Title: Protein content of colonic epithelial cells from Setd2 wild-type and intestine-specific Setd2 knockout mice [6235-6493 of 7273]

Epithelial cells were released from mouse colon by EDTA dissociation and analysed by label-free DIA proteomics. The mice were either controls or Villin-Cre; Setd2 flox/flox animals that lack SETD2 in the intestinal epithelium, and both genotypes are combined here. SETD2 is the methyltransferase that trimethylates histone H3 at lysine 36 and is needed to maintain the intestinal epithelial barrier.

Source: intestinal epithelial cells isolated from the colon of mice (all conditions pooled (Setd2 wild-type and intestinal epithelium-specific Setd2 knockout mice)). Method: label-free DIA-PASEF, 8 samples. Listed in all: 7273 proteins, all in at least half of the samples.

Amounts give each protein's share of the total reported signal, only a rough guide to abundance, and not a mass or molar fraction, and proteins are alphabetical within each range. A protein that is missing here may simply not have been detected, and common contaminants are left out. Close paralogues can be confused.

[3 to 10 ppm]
Abca12 (Glucosylceramide transporter ABCA12) [E9Q876]
Abhd5 (1-acylglycerol-3-phosphate O-acyltransferase ABHD5) [Q9DBL9]
Abt1 (Activator of basal transcription 1) [Q9QYL7]
Acd (Adrenocortical dysplasia protein) [Q5EE38]
Acvr1b (Activin receptor type-1B) [Q61271]
Adap1 (ArfGAP with dual PH domains 1) [E9PY16]
Ahdc1 (Transcription factor Gibbin) [Q6PAL7]
Aida (Axin interactor, dorsalization-associated protein) [Q8C4Q6]
Akt2 (RAC-beta serine/threonine-protein kinase) [Q60823]
Alkbh3 (Alpha-ketoglutarate-dependent dioxygenase alkB homolog 3) [Q8K1E6]
Alkbh6 (Probable RNA/DNA demethylase ALKBH6) [Q8K2U2]
Ankrd22 (Ankyrin repeat domain-containing protein 22) [Q9D3J5]
Ano7 (Anoctamin-7) [Q14AT5]
Arap2 (Arf-GAP with Rho-GAP domain, ANK repeat and PH domain-containing protein 2) [Q8BZ05]
Arhgap26 (Rho GTPase-activating protein 26) [Q6ZQ82]
Arhgef38 (Rho guanine nucleotide exchange factor 38) [Q80VK6]
Arid4a (AT-rich interactive domain-containing protein 4A) [F8VPQ2]
Arl3 (ADP-ribosylation factor-like protein 3) [Q9WUL7]
Armt1 (Damage-control phosphatase ARMT1) [A6H630]
Arv1 (Protein ARV1) [Q9D0U9]
Asdurf (Asnsd1 upstream reading frame) [A0A494BB10]
Atf2 (Cyclic AMP-dependent transcription factor ATF-2) [P16951]
Atp11c (Phospholipid-transporting ATPase 11C) [Q9QZW0]
Atp13a3 (Polyamine-transporting ATPase 13A3) [Q5XF89]
B3gnt5 (Lactosylceramide 1,3-N-acetyl-beta-D-glucosaminyltransferase) [Q8BGY6]
Bcas3 (BCAS3 microtubule associated cell migration factor) [Q8CCN5]
Bcl11b (B-cell lymphoma/leukemia 11B) [Q99PV8]
Blnk (B-cell linker protein) [Q9QUN3]
Bltp3b (Bridge-like lipid transfer protein family member 3B) [A2RSJ4]
Cabin1 (Calcineurin-binding protein cabin-1) [G3X8Q1]
Casp2 (Caspase-2) [P29594]
Ccdc186 (Coiled-coil domain-containing protein 186) [Q8C9S4]
Ccdc85c (Coiled-coil domain-containing protein 85C) [E9Q6B2]
Ccnt1 (Cyclin-T1) [Q9QWV9]
Cd200l1 (CD200 molecule like 1) [E9Q573]
Ceacam12 (CEA cell adhesion molecule 12) [Q3UKP4]
Ceacam2 (Cell adhesion molecule CEACAM2) [Q925P2]
Cenpq (Centromere protein Q) [Q9CPQ5]
Cenpu (Centromere protein U) [Q8C4M7]
Cgas (Cyclic GMP-AMP synthase) [Q8C6L5]
Chaf1b (Chromatin assembly factor 1 subunit B) [Q9D0N7]
Chd8 (Chromodomain-helicase-DNA-binding protein 8) [Q09XV5]
Cln3 (Battenin) [Q61124]
Clps (Colipase) [Q9CQC2]
Clstn1 (Calsyntenin-1) [Q9EPL2]
Coil (Coilin) [Q5SU73]
Col14a1 (Collagen alpha-1(XIV) chain) [Q80X19]
Col6a3 (Collagen alpha-3(VI) chain) [E9PWQ3]
Commd10 (COMM domain-containing protein 10) [Q8JZY2]
Ctdspl (CTD small phosphatase-like protein) [P58465]
Ctdspl2 (CTD small phosphatase-like protein 2) [Q8BG15]
Ctso (Cathepsin O) [Q8BM88]
Custos (Protein CUSTOS) [Q3UY34]
Cyfip2 (Cytoplasmic FMR1-interacting protein 2) [Q5SQX6]
Cyld (Ubiquitin carboxyl-terminal hydrolase CYLD) [Q80TQ2]
Dab2 (Disabled homolog 2) [P98078]
Dcp2 (m7GpppN-mRNA hydrolase) [Q9CYC6]
Ddx10 (Probable ATP-dependent RNA helicase DDX10) [Q80Y44]
Dicer1 (Endoribonuclease Dicer) [Q8R418]
Dnajc25 (DnaJ homolog subfamily C member 25) [A2ALW5]
Dolk (Dolichol kinase) [Q8R2Y3]
Dpf3 (Zinc finger protein DPF3) [P58269]
Dqx1 (ATP-dependent RNA helicase homolog DQX1) [Q924H9]
Eeig1 (Early estrogen-induced gene 1 protein) [Q78T81]
Eepd1 (Endonuclease/exonuclease/phosphatase family domain-containing protein 1) [Q3TGW2]
Egln1 (Egl nine homolog 1) [Q91YE3]
Elane (Neutrophil elastase) [Q3UP87]
Eno2 (Gamma-enolase) [P17183]
Epc2 (Enhancer of polycomb homolog 2) [Q8C0I4]
Ero1b (ERO1-like protein beta) [Q8R2E9]
Etv3 (ETS translocation variant 3) [Q8R4Z4]
Extl2 (Exostosin-like 2) [Q9ES89]
Fdx2 (Ferredoxin-2, mitochondrial) [Q9CPW2]
Ferry3 (FERRY endosomal RAB5 effector complex subunit 3) [Q91YN0]
Fgd6 (FYVE, RhoGEF and PH domain-containing protein 6) [Q69ZL1]
Flrt3 (Leucine-rich repeat transmembrane protein FLRT3) [Q8BGT1]
Fmnl1 (Formin-like protein 1) [Q9JL26]
Fnbp1 (Formin-binding protein 1) [Q80TY0]
Fpgs (Folylpolyglutamate synthase, mitochondrial) [P48760]
Fundc1 (FUN14 domain-containing protein 1) [Q9DB70]
Fv4 (Retrovirus-related Env polyprotein from Fv-4 locus) [P11370]
Gabarapl2 (Gamma-aminobutyric acid receptor-associated protein-like 2) [P60521]
Gbp3 (Guanylate-binding protein 3) [Q61107]
Gdpd2 (Glycerophosphoinositol inositolphosphodiesterase GDPD2) [Q9ESM6]
Git2 (ARF GTPase-activating protein GIT2) [Q9JLQ2]
Gmpr (GMP reductase 1) [Q9DCZ1]
Gnptg (N-acetylglucosamine-1-phosphotransferase subunit gamma) [Q6S5C2]
Gpatch4 (G patch domain-containing protein 4) [Q3TFK5]
Gse1 (Genetic suppressor element 1) [Q3U3C9]
Gtpbp2 (GTP-binding protein 2) [Q3UJK4]
Heatr6 (HEAT repeat-containing protein 6) [Q6P1G0]
Herc1 (HECT-type E3 ubiquitin transferase) [E9PZP8]
Hes1 (Transcription factor HES-1) [P35428]
Hnf1b (Hepatocyte nuclear factor 1-beta) [P27889]
Hnf4g (Hepatocyte nuclear factor 4-gamma) [Q9WUU6]
Hps5 (BLOC-2 complex member HPS5) [P59438]
Ifit1bl2 (Interferon induced protein with tetratricopeptide repeats 1B like 2) [Q3U687]
Ift20 (Intraflagellar transport protein 20 homolog) [Q61025]
Igfbp7 (Insulin-like growth factor-binding protein 7) [Q61581]
Igkv4-59 (Immunoglobulin kappa variable 4-59) [A0A0B4J1I8]
Iglc3 (Ig lambda-3 chain C region) [P01845]
Igsf5 (Immunoglobulin superfamily member 5) [Q7TSN7]
Ino80d (INO80 complex subunit D) [Q66JY2]
Ireb2 (Iron-responsive element-binding protein 2) [Q811J3]
Irs2 (Insulin receptor substrate 2) [P81122]
Itpka (Inositol-trisphosphate 3-kinase A) [Q8R071]
Jag1 (Protein jagged-1) [Q9QXX0]
Kcnk6 (Potassium channel subfamily K member 6) [Q3TBV4]
Kif14 (Kinesin-like protein KIF14) [L0N7N1]
Kif2c (Kinesin-like protein KIF2C) [Q922S8]
Kifc3 (Kinesin-like protein KIFC3) [O35231]
Klhl22 (Kelch-like protein 22) [Q99JN2]
Kmt2c (Histone-lysine N-methyltransferase 2C) [Q8BRH4]
Lcor (Ligand-dependent corepressor) [Q6ZPI3]
Lrig1 (Leucine-rich repeats and immunoglobulin-like domains protein 1) [P70193]
Lrp6 (Low-density lipoprotein receptor-related protein 6) [O88572]
Lzts2 (Leucine zipper putative tumor suppressor 2) [Q91YU6]
Maf1 (Repressor of RNA polymerase III transcription MAF1 homolog) [Q9D0U6]
Map3k7 (Mitogen-activated protein kinase kinase kinase 7) [Q62073]
Mapk8 (Mitogen-activated protein kinase 8) [Q91Y86]
Mapkap1 (Target of rapamycin complex 2 subunit MAPKAP1) [Q8BKH7]
Med30 (Mediator of RNA polymerase II transcription subunit 30) [Q9CQI9]
Med7 (Mediator of RNA polymerase II transcription subunit 7) [Q9CZB6]
Mef2d (Myocyte-specific enhancer factor 2D) [Q63943]
Mettl14 (N(6)-adenosine-methyltransferase non-catalytic subunit METTL14) [Q3UIK4]
Misp3 (MISP family member 3) [A0A087WQ89]
Mkln1 (Muskelin) [O89050]
Mon1b (Vacuolar fusion protein MON1 homolog B) [Q8BMQ8]
Mospd1 (Motile sperm domain-containing protein 1) [Q8VEL0]
Mptx2 (Pentraxin family member) [D3YYJ7]
Mpzl2 (Myelin protein zero-like protein 2) [O70255]
Mrfap1 (MORF4 family-associated protein 1) [Q9CQL7]
Mrgbp (MRG/MORF4L-binding protein) [Q9DAT2]
Mrm1 (rRNA methyltransferase 1, mitochondrial) [Q99J25]
Msrb2 (Methionine-R-sulfoxide reductase B2, mitochondrial) [Q78J03]
Mthfd2 (Bifunctional methylenetetrahydrofolate dehydrogenase/cyclohydrolase, mitochondrial) [P18155]
Mthfs (5-formyltetrahydrofolate cyclo-ligase) [Q9D110]
Mtmr1 (Phosphatidylinositol-3-phosphate phosphatase MTMR1) [Q9Z2C4]
Myo10 (Unconventional myosin-X) [F8VQB6]
Ncdn (Neurochondrin) [Q9Z0E0]
Ncor2 (Nuclear receptor corepressor 2) [Q9WU42]
Ndst1 (Bifunctional heparan sulfate N-deacetylase/N-sulfotransferase 1) [Q3UHN9]
Nedd1 (Protein NEDD1) [P33215]
Nkap (NF-kappa-B-activating protein) [Q9D0F4]
Nktr (NK-tumor recognition protein) [P30415]
Nrbp2 (Nuclear receptor-binding protein 2) [Q91V36]
Nsd2 (Histone-lysine N-methyltransferase NSD2) [Q8BVE8]
Nsmce4a (Non-structural maintenance of chromosomes element 4) [G3XA30]
Nsun5 (28S rRNA (cytosine-C(5))-methyltransferase) [Q8K4F6]
Nt5dc3 (5'-nucleotidase domain-containing protein 3) [Q3UHB1]
Ocrl (Inositol polyphosphate 5-phosphatase OCRL) [Q6NVF0]
Orc4 (Origin recognition complex subunit 4) [O88708]
Orm1 (Alpha-1-acid glycoprotein 1) [Q60590]
P06344 (H-2 class II histocompatibility antigen, A-U beta chain)
Pank2 (Pantothenate kinase 2, mitochondrial) [Q7M753]
Parp2 (Poly [ADP-ribose] polymerase 2) [O88554]
Pcnx3 (Pecanex-like protein 3) [Q8VI59]
Pdcd7 (Programmed cell death protein 7) [Q9WTY1]
Pdpk1 (3-phosphoinositide-dependent protein kinase 1) [Q9Z2A0]
Pfkm (ATP-dependent 6-phosphofructokinase, muscle type) [P47857]
Phc2 (Polyhomeotic-like protein 2) [Q9QWH1]
Pheta1 (Sesquipedalian-1) [Q8BH49]
Pip5k1a (Phosphatidylinositol 4-phosphate 5-kinase type-1 alpha) [P70182]
Plch2 (1-phosphatidylinositol 4,5-bisphosphate phosphodiesterase eta-2) [A2AP18]
Plin2 (Perilipin-2) [P43883]
Plxna1 (Plexin-A1) [P70206]
Polg (DNA polymerase subunit gamma-1) [P54099]
Pomgnt2 (Protein O-linked-mannose beta-1,4-N-acetylglucosaminyltransferase 2) [Q8BW41]
Ppm1l (Protein phosphatase 1L) [Q8BHN0]
Ppp1r14b (Protein phosphatase 1 regulatory subunit 14B) [Q62084]
Prdm10 (PR domain zinc finger protein 10) [Q3UTQ7]
Prox2 (Prospero homeobox protein 2) [Q8BII1]
Psmg4 (Proteasome assembly chaperone 4) [P0C7N9]
Pyhin1 (Pyrin and HIN domain-containing protein 1) [Q8BV49]
Pyroxd1 (Pyridine nucleotide-disulfide oxidoreductase domain-containing protein 1) [Q3TMV7]
Rab5if (GEL complex subunit OPTI) [Q9CQT9]
Rasef (Ras and EF-hand domain-containing protein homolog) [Q5RI75]
Rbm45 (RNA-binding protein 45) [Q8BHN5]
Rbpj (Recombining binding protein suppressor of hairless) [P31266]
Rfx5 (DNA-binding protein Rfx5) [Q9JL61]
Rnf130 (E3 ubiquitin-protein ligase RNF130) [Q8VEM1]
Rnf214 (RING finger protein 214) [Q8BFU3]
Rnf25 (E3 ubiquitin-protein ligase RNF25) [Q9QZR0]
Rnf31 (E3 ubiquitin-protein ligase RNF31) [Q924T7]
Rprd1a (Regulation of nuclear pre-mRNA domain-containing protein 1A) [Q8VDS4]
Rrm2 (Ribonucleoside-diphosphate reductase subunit M2) [P11157]
Saal1 (Protein SAAL1) [Q9D2C2]
Sap30 (Histone deacetylase complex subunit SAP30) [O88574]
Scg2 (Secretogranin-2) [Q03517]
Secisbp2l (Selenocysteine insertion sequence-binding protein 2-like) [Q6A098]
Serpina1e (Alpha-1-antitrypsin 1-5) [Q00898]
Sh3bp5l (SH3 domain-binding protein 5-like) [Q99LH9]
Sh3d19 (SH3 domain-containing protein 19) [Q91X43]
Sidt2 (SID1 transmembrane family member 2) [Q8CIF6]
Sin3b (Paired amphipathic helix protein Sin3b) [Q62141]
Slc6a19 (Sodium-dependent neutral amino acid transporter B(0)AT1) [Q9D687]
Slc7a6os (Probable RNA polymerase II nuclear localization protein SLC7A6OS) [Q7TPE5]
Smg9 (Nonsense-mediated mRNA decay factor SMG9) [Q9DB90]
Smpd1 (Sphingomyelin phosphodiesterase) [Q04519]
Sp110 (Sp110 nuclear body protein) [Q8BVK9]
Sra1 (Steroid receptor RNA activator 1) [Q80VJ2]
Stap2 (Signal-transducing adaptor protein 2) [Q8R0L1]
Stard3 (StAR-related lipid transfer protein 3) [Q61542]
Syne3 (Nesprin-3) [Q4FZC9]
Synm (Synemin) [Q70IV5]
Tab1 (TGF-beta-activated kinase 1 and MAP3K7-binding protein 1) [Q8CF89]
Taf7 (Transcription initiation factor TFIID subunit 7) [Q9R1C0]
Taok1 (Serine/threonine-protein kinase TAO1) [Q5F2E8]
Tbc1d24 (TBC1 domain family member 24) [Q3UUG6]
Tc2n (Tandem C2 domains nuclear protein) [Q91XT6]
Tent2 (Poly(A) RNA polymerase GLD2) [Q91YI6]
Tent5a (Terminal nucleotidyltransferase 5A) [D3Z5S8]
Tex2 (Testis-expressed protein 2) [Q6ZPJ0]
Tfcp2 (Alpha-globin transcription factor CP2) [Q9ERA0]
Themis3 (Protein THEMIS3) [Q9CU24]
Tmem175 (Endosomal/lysosomal proton channel TMEM175) [Q9CXY1]
Tmem245 (Transmembrane protein 245) [B1AZA5]
Tmem50a (Transmembrane protein 50A) [Q9CXL1]
Tmem51 (Transmembrane protein 51) [Q99LG1]
Tnip1 (TNFAIP3-interacting protein 1) [Q9WUU8]
Tomm40l (Mitochondrial import receptor subunit TOM40B) [Q9CZR3]
Tpx2 (Targeting protein for Xklp2) [A2APB8]
Traf6 (TNF receptor-associated factor 6) [P70196]
Trim34a (E3 ubiquitin-protein ligase TRIM34A) [Q99PP6]
Ttc5 (Tetratricopeptide repeat protein 5) [Q99LG4]
Ubap1 (Ubiquitin-associated protein 1) [Q8BH48]
Ube2q1 (Ubiquitin-conjugating enzyme E2 Q1) [Q7TSS2]
Ubn2 (Ubinuclein-2) [Q80WC1]
Ubr1 (E3 ubiquitin-protein ligase UBR1) [O70481]
Ufsp1 (Ufm1-specific protease 1) [Q9CZP0]
Unc119b (Protein unc-119 homolog B) [Q8C4B4]
Unc13d (Protein unc-13 homolog D) [B2RUP2]
Usp30 (Ubiquitin carboxyl-terminal hydrolase 30) [Q3UN04]
Usp6nl (USP6 N-terminal-like protein) [Q80XC3]
Vav1 (Proto-oncogene vav) [P27870]
Vldlr (Very low-density lipoprotein receptor) [P98156]
Wdr41 (WD repeat-containing protein 41) [Q3UDP0]
Wdr45 (WD repeat domain phosphoinositide-interacting protein 4) [Q91VM3]
Wdr55 (WD repeat-containing protein 55) [Q9CX97]
Wdr7 (WD repeat-containing protein 7) [Q920I9]
Wdr70 (WD repeat-containing protein 70) [Q3TWF6]
Wdr91 (WD repeat-containing protein 91) [Q7TMQ7]
Wipf2 (WAS/WASL-interacting protein family member 2) [Q6PEV3]
Xpot (Exportin-T) [Q9CRT8]
Xxylt1 (Xyloside xylosyltransferase 1) [Q3U4G3]
Xylt2 (Xylosyltransferase 2) [Q9EPL0]
Ybx2 (Y-box-binding protein 2) [Q9Z2C8]
Zbtb33 (Transcriptional regulator Kaiso) [Q8BN78]
Zc3h7b (Zinc finger CCCH type containing 7B) [F8VPP8]
Zcchc7 (Zinc finger CCHC domain-containing protein 7) [B1AX39]
Zdhhc12 (Palmitoyltransferase ZDHHC12) [Q8VC90]
Zdhhc23 (Palmitoyltransferase ZDHHC23) [Q5Y5T3]
Zdhhc7 (Palmitoyltransferase ZDHHC7) [Q91WU6]
Zfc3h1 (Zinc finger, C3H1-type containing) [B2RT41]
Zfyve19 (Abscission/NoCut checkpoint regulator) [Q9DAZ9]
Zmym3 (Zinc finger MYM-type protein 3) [Q9JLM4]
Znf106 (Zinc finger protein 106) [O88466]
Znf143 (Zinc finger protein 143) [O70230]
Zswim8 (Zinc finger SWIM domain-containing protein 8) [Q3UHH1]